# Escherichia coli dolP (Outer membrane lipoprotein DolP)

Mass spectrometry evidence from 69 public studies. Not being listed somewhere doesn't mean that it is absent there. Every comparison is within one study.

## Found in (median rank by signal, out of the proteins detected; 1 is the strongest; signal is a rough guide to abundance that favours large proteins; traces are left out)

  biofilm — no. 510 of 2100 (2 studies, 430 to 600)
  cultured cells (Escherichia coli with Piromyces finnis) — no. 460 of 1600 (1 study)
  cultured cells (Escherichia coli with Escherichia phage hildybeyeler) — no. 590 of 2400 (1 study)
  cultured cells — no. 540 of 1700 (55 studies, middle half 430 to 680)
  adhered cells — no. 490 of 1000 (1 study)
  cultured cells (Escherichia coli with Escherichia virus T7) — no. 1200 of 2700 (1 study)
  SNU-C5 cells (Homo sapiens with Escherichia coli) — no. 6300 of 9100 (1 study)

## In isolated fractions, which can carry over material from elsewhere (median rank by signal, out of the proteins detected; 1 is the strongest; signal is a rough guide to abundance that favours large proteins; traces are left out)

  cultured cells, membrane vesicles — no. 35 of 1500 (1 study)
  cultured cells, membrane vesicles, gradient fraction 10 — no. 32 of 1100 (1 study)
  cultured cells, membrane vesicles, gradient fraction 8 — no. 44 of 2000 (1 study)
  cultured cells, membrane vesicles, gradient fraction 11 — no. 60 of 1900 (1 study)
  cultured cells, extracellular vesicles — no. 37 of 660 (2 studies, 8 to 66)
  cultured cells, Tris/Triton X-100-soluble fraction — no. 55 of 820 (1 study)
  cultured cells, membrane vesicles, gradient fraction 7 — no. 90 of 2000 (1 study)
  cultured cells, outer membrane vesicles — no. 46 of 210 (1 study)
  cultured cells, membrane vesicles, gradient fraction 6 — no. 140 of 2000 (1 study)
  cultured cells, insoluble fraction — no. 140 of 2000 (2 studies, 100 to 180)
  cultured cells, membranes — no. 150 of 1600 (2 studies, 150 to 160)
  cultured cells, membrane vesicles, gradient fraction 5 — no. 230 of 2000 (1 study)
  cultured cells, 40S particles — no. 220 of 1000 (1 study)
  cultured cells, 50S ribosomal particles — no. 200 of 860 (1 study)
  cultured cells, membrane vesicles, gradient fraction 4 — no. 380 of 2000 (1 study)
  cultured cells, 20S particles — no. 290 of 1100 (1 study)
  cultured cells, protein aggregates — no. 700 of 2400 (1 study)

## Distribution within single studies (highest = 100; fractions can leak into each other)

  fractions of cultured cells: membrane vesicles 100, membrane vesicles, gradient fraction 10 95, membrane vesicles, gradient fraction 8 90, membrane vesicles, gradient fraction 11 66, down to membrane vesicles, gradient fraction 2 10
  fractions of cultured cells: Tris/Triton X-100-soluble fraction 100, Tris/SDS-soluble fraction 15

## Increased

  periplasmic hGH production (DsbA signal peptide) vs empty vector — Escherichia coli W3110 Δrha cells carrying a rhamnose-inducible expression vector, grown in LB — 1.8-fold (n=3)
  periplasmic hGH production (PhoA signal peptide) vs empty vector — Escherichia coli W3110 Δrha cells carrying a rhamnose-inducible expression vector, grown in LB — 2.1-fold (n=3)
  EPEC-0 infection (2 h) vs uninfected — human SNU-C5 colorectal cancer cells — 5.4-fold (n=2)
  EPEC-1 infection (2 h) vs uninfected — human SNU-C5 colorectal cancer cells — 25-fold (n=2)
  EPEC-2 infection (2 h) vs uninfected — human SNU-C5 colorectal cancer cells — 20-fold (n=2)
  EPEC-1 TirAA infection (2 h) vs uninfected — human SNU-C5 colorectal cancer cells — 28-fold (n=2)

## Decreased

  5x rnpA49 amplification vs rnpA49 parent, both at 40 C — Escherichia coli K-12 MG1655 cultures — 1.4-fold (n=2)

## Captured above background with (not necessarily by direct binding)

  DXPS-ABP 1 adduct pull-down vs biotin control — pull-downs from Escherichia coli MG1655 lysate with immobilized DXPS-ABP 1 adducts — 2.7-fold (n=3, technical repeats)

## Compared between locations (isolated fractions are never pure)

  outer membrane vesicles vs parent whole bacteria — Escherichia coli cultured cells — 280-fold higher (n=3)